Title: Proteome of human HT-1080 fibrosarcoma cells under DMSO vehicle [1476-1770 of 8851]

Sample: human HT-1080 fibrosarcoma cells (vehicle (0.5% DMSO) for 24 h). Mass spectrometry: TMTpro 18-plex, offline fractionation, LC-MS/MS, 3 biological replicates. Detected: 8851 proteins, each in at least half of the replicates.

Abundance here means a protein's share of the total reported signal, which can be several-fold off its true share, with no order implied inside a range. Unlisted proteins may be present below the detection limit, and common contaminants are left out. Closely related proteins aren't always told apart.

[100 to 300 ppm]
gene name	name
A0A8I5KWQ7	readthrough, FERM domain-containing protein
AAAS	Aladin
AARS2	Alanine--tRNA ligase, mitochondrial
ABCD3	Isoform of P28288, ATP binding cassette subfamily D member 3
ABR	Active breakpoint cluster region-related protein
ACACA	Acetyl-CoA carboxylase 1
ACAD11	Acyl-CoA dehydrogenase family member 11
ACTB	Isoform of P60709, Actin beta
AGFG1	Arf-GAP domain and FG repeat-containing protein 1
AGK	Acylglycerol kinase, mitochondrial
AHCYL1	S-adenosylhomocysteine hydrolase-like protein 1
AIMP1	Aminoacyl tRNA synthase complex-interacting multifunctional protein 1
AKAP8	A-kinase anchor protein 8
ALCAM	CD166 antigen
ALDH1L2	Isoform of Q3SY69, 10-formyltetrahydrofolate dehydrogenase
ANAPC1	Anaphase-promoting complex subunit 1
ANP32E	Acidic leucine-rich nuclear phosphoprotein 32 family member E
ARFGAP2	Isoform of Q8N6H7, ADP ribosylation factor GTPase activating protein 2
ARFGAP3	ADP-ribosylation factor GTPase-activating protein 3
ARFGEF1	Brefeldin A-inhibited guanine nucleotide-exchange protein 1
ARPC5L	Actin-related protein 2/3 complex subunit 5-like protein
ATP1B1	Sodium/potassium-transporting ATPase subunit beta-1
ATR	Serine/threonine-protein kinase ATR
ATRX	Transcriptional regulator ATRX
BAG6	Isoform of P46379, Large proline-rich protein BAG6
BAZ1A	Bromodomain adjacent to zinc finger domain protein 1A
BPNT2	Golgi-resident adenosine 3',5'-bisphosphate 3'-phosphatase
BTF3L4	Transcription factor BTF3 homolog 4
BUD31	Protein BUD31 homolog
CAV1	Caveolin-1
CBR1	Carbonyl reductase [NADPH] 1
CCDC50	Coiled-coil domain-containing protein 50
CCDC6	Coiled-coil domain-containing protein 6
CCDC86	Coiled-coil domain-containing protein 86
CCN2	CCN family member 2
CD109	CD109 antigen
CD81	CD81 antigen
CDC40	Pre-mRNA-processing factor 17
CELF1	CUGBP Elav-like family member 1
CHD1	Isoform of O14646, DNA helicase
CHID1	Chitinase domain-containing protein 1
CIAPIN1	Anamorsin
CKS1B	Cyclin-dependent kinases regulatory subunit 1
CLASP1	CLIP-associating protein 1
CMAS	N-acylneuraminate cytidylyltransferase
CMBL	Carboxymethylenebutenolidase homolog
CMPK1	UMP-CMP kinase
COPS8	COP9 signalosome complex subunit 8
CPSF1	Cleavage and polyadenylation specificity factor subunit 1
CPSF6	Cleavage and polyadenylation specificity factor subunit 6
CPSF7	Cleavage and polyadenylation specificity factor subunit 7
CPT2	Carnitine O-palmitoyltransferase 2, mitochondrial
CRNKL1	Crooked neck-like protein 1
CROCC	Rootletin
CSNK2A2	Casein kinase II subunit alpha'
CTNNBL1	Isoform of Q8WYA6, Catenin beta like 1
CYC1	Cytochrome c1, heme protein, mitochondrial
DAD1	Dolichyl-diphosphooligosaccharide--protein glycosyltransferase subunit DAD1
DCBLD2	Discoidin, CUB and LCCL domain-containing protein 2
DCPS	m7GpppX diphosphatase
DDX39A	ATP-dependent RNA helicase DDX39A
DDX56	Probable ATP-dependent RNA helicase DDX56
DENR	Density-regulated protein
DFFA	DNA fragmentation factor subunit alpha
DNAJC2	DnaJ homolog subfamily C member 2
DNMBP	Dynamin-binding protein
DUS4L-BCAP29	Isoform of O95620, DUS4L-BCAP29 readthrough
ECI1	Enoyl-CoA delta isomerase 1, mitochondrial
EEF1A2	Isoform of Q05639, Elongation factor 1-alpha
EHBP1L1	EH domain-binding protein 1-like protein 1
EIF2AK2	Interferon-induced, double-stranded RNA-activated protein kinase
ELOC	Elongin-C
EMC7	Endoplasmic reticulum membrane protein complex subunit 7
ENO2	Gamma-enolase
EOGT	EGF domain-specific O-linked N-acetylglucosamine transferase
ERC1	Isoform of Q8IUD2, ELKS/RAB6-interacting/CAST family member 1
EXOC1	Exocyst complex component 1
FASTKD2	FAST kinase domain-containing protein 2, mitochondrial
FKBP3	Peptidyl-prolyl cis-trans isomerase FKBP3
FKBP5	Peptidyl-prolyl cis-trans isomerase FKBP5
FRYL	Isoform of O94915, FRY like transcription coactivator
FUT8	Alpha-(1,6)-fucosyltransferase
FXR2	Isoform of P51116, FMR1 autosomal homolog 2
GAK	Cyclin-G-associated kinase
GNB4	Guanine nucleotide-binding protein subunit beta-4
GNL2	Nucleolar GTP-binding protein 2
GOLGA2	Isoform of Q08379, Golgin A2
GSK3B	Glycogen synthase kinase-3 beta
GTF2F1	General transcription factor IIF subunit 1
HCCS	Holocytochrome c-type synthase
HDAC1	Histone deacetylase 1
HEBP1	Heme-binding protein 1
HERC2	E3 ubiquitin-protein ligase HERC2
HMGA1	High mobility group protein HMG-I/HMG-Y
HSD17B12	Very-long-chain 3-oxoacyl-CoA reductase
HSDL2	Hydroxysteroid dehydrogenase-like protein 2
HSPA14	Heat shock 70 kDa protein 14
HSPA4L	Heat shock 70 kDa protein 4L
HSPBP1	Hsp70-binding protein 1
HYPK	Huntingtin-interacting protein K
IDE	Isoform of P14735, Insulin degrading enzyme
IDH3B	Isoform of O43837, Isocitrate dehydrogenase
IDH3G	Isocitrate dehydrogenase [NAD] subunit gamma, mitochondrial
ILK	Isoform of Q13418, Integrin-linked protein kinase
ILKAP	Integrin-linked kinase-associated serine/threonine phosphatase 2C
INTS1	Integrator complex subunit 1
IPO11	Importin-11
ISY1	Pre-mRNA-splicing factor ISY1 homolog
KDM1A	Lysine-specific histone demethylase 1A
KIAA1671	Uncharacterized protein KIAA1671
KPNA4	Importin subunit alpha-3
LACTB	Serine beta-lactamase-like protein LACTB, mitochondrial
LARP7	La-related protein 7
LPCAT1	Lysophosphatidylcholine acyltransferase 1
LSM4	U6 snRNA-associated Sm-like protein LSm4
LSM7	U6 snRNA-associated Sm-like protein LSm7
LTN1	E3 ubiquitin-protein ligase listerin
LUC7L3	Luc7-like protein 3
MAGT1	Isoform of Q9H0U3, Magnesium transporter 1
MAIP1	m-AAA protease-interacting protein 1, mitochondrial
MAP1S	Microtubule-associated protein 1S
MAP2K2	Dual specificity mitogen-activated protein kinase kinase 2
MAPK1	Mitogen-activated protein kinase 1
MAPK3	Mitogen-activated protein kinase 3
MEAK7	MTOR-associated protein MEAK7
MELTF	Melanotransferrin
METAP1	Methionine aminopeptidase 1
MFAP1	Microfibrillar-associated protein 1
MIX23	Protein MIX23
MRPL3	Isoform of P09001, Mitochondrial ribosomal protein L3
MRPL37	Large ribosomal subunit protein mL37
MRPS26	Small ribosomal subunit protein mS26
MRPS28	Small ribosomal subunit protein bS1m
MRPS31	Small ribosomal subunit protein mS31
MRPS35	Small ribosomal subunit protein mS35
MYEF2	Isoform of Q9P2K5, Myelin expression factor 2
NAE1	NEDD8-activating enzyme E1 regulatory subunit
NAPG	Gamma-soluble NSF attachment protein
NCAM1	Neural cell adhesion molecule 1
NCAPG	Condensin complex subunit 3
NCAPH	Condensin complex subunit 2
NCDN	Neurochondrin
NCK1	SH2/SH3 adapter protein NCK1
NCOA5	Nuclear receptor coactivator 5
NDUFA13	NADH dehydrogenase [ubiquinone] 1 alpha subcomplex subunit 13
NDUFAF4	NADH dehydrogenase [ubiquinone] 1 alpha subcomplex assembly factor 4
NDUFB11	NADH dehydrogenase [ubiquinone] 1 beta subcomplex subunit 11, mitochondrial
NDUFB7	NADH dehydrogenase [ubiquinone] 1 beta subcomplex subunit 7
NDUFS6	NADH dehydrogenase [ubiquinone] iron-sulfur protein 6, mitochondrial
NDUFS7	NADH dehydrogenase [ubiquinone] iron-sulfur protein 7, mitochondrial
NEDD8	Ubiquitin-like protein NEDD8
NEMF	Ribosome quality control complex subunit NEMF
NF2	Merlin
NIBAN1	Protein Niban 1
NIP7	60S ribosome subunit biogenesis protein NIP7 homolog
NIPBL	Nipped-B-like protein
NMT1	Glycylpeptide N-tetradecanoyltransferase 1
NNT	NAD(P) transhydrogenase, mitochondrial
NOL7	U3 small nucleolar RNA-associated protein NOL7
NOL9	Polynucleotide 5'-hydroxyl-kinase NOL9
NOM1	Nucleolar MIF4G domain-containing protein 1
NOP14	Nucleolar protein 14
NOP16	Nucleolar protein 16
NUCB2	Nucleobindin-2
NUCKS1	Nuclear ubiquitous casein and cyclin-dependent kinase substrate 1
NUF2	Kinetochore protein Nuf2
NUP160	Isoform of Q12769, Nucleoporin 160
NUP58	Nucleoporin p58/p45
NUP85	Nuclear pore complex protein Nup85
NUP88	Nuclear pore complex protein Nup88
PALS2	Protein PALS2
PAPSS2	Bifunctional 3'-phosphoadenosine 5'-phosphosulfate synthase 2
PARN	Isoform of O95453, Poly(A)-specific ribonuclease PARN
PBRM1	Protein polybromo-1
PCNP	PEST proteolytic signal-containing nuclear protein
PDIA5	Protein disulfide-isomerase A5
PDLIM1	PDZ and LIM domain protein 1
PFDN1	Prefoldin subunit 1
PFKL	ATP-dependent 6-phosphofructokinase, liver type
PGM3	Phosphoacetylglucosamine mutase
PGRMC2	Membrane-associated progesterone receptor component 2
PLCG1	1-phosphatidylinositol 4,5-bisphosphate phosphodiesterase gamma-1
POLDIP2	Polymerase delta-interacting protein 2
POLR2E	DNA-directed RNA polymerases I, II, and III subunit RPABC1
POLR3A	DNA-directed RNA polymerase III subunit RPC1
PPIG	Peptidyl-prolyl cis-trans isomerase G
PPIH	Peptidyl-prolyl cis-trans isomerase H
PPIL4	Peptidyl-prolyl cis-trans isomerase-like 4
PPP1R10	Serine/threonine-protein phosphatase 1 regulatory subunit 10
PPP1R9B	Neurabin-2
PPP4R2	Serine/threonine-protein phosphatase 4 regulatory subunit 2
PRKAR2A	cAMP-dependent protein kinase type II-alpha regulatory subunit
PRKCD	Protein kinase C delta type
PRNP	Major prion protein
PRPF3	U4/U6 small nuclear ribonucleoprotein Prp3
PRRC2A	Protein PRRC2A
PSME4	Proteasome activator complex subunit 4
PSMG2	Isoform of Q969U7, Proteasome assembly chaperone 2
PTGES2	Prostaglandin E synthase 2
PTPN23	Tyrosine-protein phosphatase non-receptor type 23
PUM3	Pumilio homolog 3
QSOX2	Sulfhydryl oxidase 2
RAB18	Ras-related protein Rab-18
RAB21	Ras-related protein Rab-21
RAB35	Ras-related protein Rab-35
RAB6A	Ras-related protein Rab-6A
RABGGTA	Geranylgeranyl transferase type-2 subunit alpha
RAD21	Double-strand-break repair protein rad21 homolog
RAE1	mRNA export factor RAE1
RASAL2	Ras GTPase-activating protein nGAP
RBM10	RNA-binding protein 10
RBM12B	RNA-binding protein 12B
RBM3	RNA-binding protein 3
RBM34	RNA-binding protein 34
RCL1	RNA 3'-terminal phosphate cyclase-like protein
RELA	Transcription factor p65
RFC3	Replication factor C subunit 3
RFC5	Replication factor C subunit 5
RNF20	E3 ubiquitin-protein ligase BRE1A
RNF40	E3 ubiquitin-protein ligase BRE1B
RPA2	Replication protein A 32 kDa subunit
RPAP3	RNA polymerase II-associated protein 3
RPL7L1	Ribosomal protein uL30-like
RPS23	Small ribosomal subunit protein uS12
RRP15	RRP15-like protein
RSU1	Ras suppressor protein 1
RTN3	Reticulon-3
S100A16	Protein S100-A16
SCAF11	Protein SCAF11
SEC16A	Protein transport protein Sec16A
SEH1L	Nucleoporin SEH1
SEMA7A	Semaphorin-7A
SERF2	Small EDRK-rich factor 2
SERPINB6	Serpin B6
SF3B6	Splicing factor 3B subunit 6
SFXN1	Sideroflexin-1
SFXN3	Isoform of Q9BWM7, Sidoreflexin
SGPL1	Sphingosine-1-phosphate lyase 1
SH3BGRL	Adapter SH3BGRL
SH3GLB1	Endophilin-B1
SIPA1L1	Signal-induced proliferation-associated 1-like protein 1
SKIC3	Isoform of Q6PGP7, SKI3 subunit of superkiller complex
SLC20A1	Sodium-dependent phosphate transporter 1
SLC4A7	Sodium bicarbonate cotransporter 3
SLC7A5	Large neutral amino acids transporter small subunit 1
SLTM	SAFB-like transcription modulator
SNX1	Sorting nexin-1
SNX5	Sorting nexin-5
SNX6	Sorting nexin-6
SPEN	Msx2-interacting protein
SPTLC2	Serine palmitoyltransferase 2
SUN2	Isoform of Q9UH99, Sad1 and UNC84 domain containing 2
SWAP70	Switch-associated protein 70
SYAP1	Synapse-associated protein 1
SYNJ2BP-COX16	SYNJ2BP-COX16 readthrough, Cytochrome c oxidase assembly protein COX16 homolog, mitochondrial
TACO1	Translational activator of cytochrome c oxidase 1
TAGLN3	Transgelin-3
TARDBP	TAR DNA-binding protein 43
TBC1D2	TBC1 domain family member 2A
TBCD	Isoform of Q9BTW9, Tubulin-specific chaperone D
THOC1	THO complex subunit 1
THOC5	THO complex subunit 5
TIMM10	Mitochondrial import inner membrane translocase subunit Tim10
TIMMDC1	Complex I assembly factor TIMMDC1, mitochondrial
TIPRL	TIP41-like protein
TMEM126A	Transmembrane protein 126A
TRMT6	tRNA (adenine(58)-N(1))-methyltransferase non-catalytic subunit TRM6
TUBG1	Tubulin gamma-1 chain
TXNDC17	Thioredoxin domain-containing protein 17
TXNDC9	Thioredoxin domain-containing protein 9
UBE2K	Ubiquitin-conjugating enzyme E2 K
UBE3A	Ubiquitin-protein ligase E3A
UBQLN1	Ubiquilin-1
UBXN7	UBX domain-containing protein 7
UFC1	Ubiquitin-fold modifier-conjugating enzyme 1
UQCRH	Cytochrome b-c1 complex subunit 6, mitochondrial
URB2	Unhealthy ribosome biogenesis protein 2 homolog
USP10	Ubiquitin carboxyl-terminal hydrolase 10
USP19	Ubiquitin carboxyl-terminal hydrolase 19
UTP6	U3 small nucleolar RNA-associated protein 6 homolog
VAC14	Protein VAC14 homolog
VAPB	Vesicle-associated membrane protein-associated protein B/C
VTA1	Vacuolar protein sorting-associated protein VTA1 homolog
WASHC5	WASH complex subunit 5
WDR46	WD repeat-containing protein 46
WDR70	WD repeat-containing protein 70
WDR75	WD repeat-containing protein 75
WNK1	Serine/threonine-protein kinase WNK1
WWTR1	WW domain-containing transcription regulator protein 1
XPNPEP1	Xaa-Pro aminopeptidase 1
XRCC1	DNA repair protein XRCC1
YTHDF3	YTH domain-containing family protein 3
ZNF326	DBIRD complex subunit ZNF326
ZNF598	E3 ubiquitin-protein ligase ZNF598
ZNHIT6	Box C/D snoRNA protein 1